Sus scrofa ARHGAP5 (Rho GTPase activating protein 5)

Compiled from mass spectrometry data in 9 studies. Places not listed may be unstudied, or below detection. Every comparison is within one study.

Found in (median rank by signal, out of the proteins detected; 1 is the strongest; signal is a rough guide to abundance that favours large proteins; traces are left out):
ileum	no. 1300 of 3300 (1 study)
caudate nucleus	no. 1800 of 5100 (1 study)
pituitary gland	no. 2100 of 6400 (1 study)
cerebral cortex	no. 2100 of 4600 (1 study)
cecum	no. 2000 of 3500 (1 study)
anterior pituitary cells	no. 2600 of 6400 (1 study)
kidney	no. 2300 of 3300 (1 study)
pancreatic ductal organoids	no. 3800 of 8300 (1 study)
left ventricle	no. 3300 of 5000 (1 study)
pancreas	no. 3700 of 6500 (2 studies, 3700 to 3800)
left atrium	no. 3500 of 5200 (1 study)
right atrium	no. 3600 of 5200 (1 study)

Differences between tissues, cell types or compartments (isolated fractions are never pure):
gastrointestinal mucus of adult pig | jejunum vs proximal colon | 1.5-fold higher (n=3)